== Sus scrofa XP_020949905.1 vacuolar protein sorting-associated protein 35 ==

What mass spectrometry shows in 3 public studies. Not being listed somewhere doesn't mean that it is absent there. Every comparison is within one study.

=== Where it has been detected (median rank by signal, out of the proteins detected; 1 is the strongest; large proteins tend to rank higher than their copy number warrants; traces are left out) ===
muscle satellite cells  no. 820 of 2700 (1 study)
heart  no. 790 of 1700 (1 study)
skeletal muscle (thigh)  no. 860 of 1700 (1 study)
skeletal muscle  no. 900 of 1800 (2 studies, 860 to 930)
skeletal muscle (upper arm)  no. 890 of 1600 (1 study)

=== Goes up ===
DMD exon 52 deletion vs wild type, younger than 1 week [skeletal muscle of domestic pigs]: 1.5× (n=4)